Rattus norvegicus Alg9 Mannosyltransferase

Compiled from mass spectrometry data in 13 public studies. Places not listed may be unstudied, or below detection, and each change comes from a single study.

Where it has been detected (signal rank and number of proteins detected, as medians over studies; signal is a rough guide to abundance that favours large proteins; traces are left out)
R28 cells — no. 1300 of 4200 (1 study)
NR8383 cells — no. 2700 of 6000 (1 study)
submandibular gland — no. 2400 of 4700 (1 study)
cultured neuronal cells — no. 2900 of 6300 (1 study)
prostate — no. 2500 of 3900 (1 study)
spinal cord — no. 3500 of 6900 (2 studies, 2500 to 4500)
bone marrow mesenchymal stromal cells — no. 3900 of 7300 (1 study)
trigeminal ganglion — no. 3200 of 4800 (1 study)
glomerulus — no. 3800 of 6200 (1 study)
neurointermediate lobe of pituitary — no. 4600 of 6800 (1 study)

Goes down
angiotumoroids of primary rat breast tumor cells co-cultured with adipose-derived microvascular fragments in low-attachment culture vs spheroids of rat adipose-derived microvascular fragments grown in low-attachment culture | angiotumoroid (tumor cells plus microvascular fragments) vs microvascular fragment spheroid | 1.6-fold (n=4)
membrane-enriched fraction of rat L6 myoblast cell line differentiated into myotubes | 3 days of differentiation vs undifferentiated myoblasts | 1.4-fold (n=3)
membrane-enriched fraction of rat L6 myoblast cell line differentiated into myotubes | 7-day myotubes vs undifferentiated myoblasts | 1.7-fold (n=3)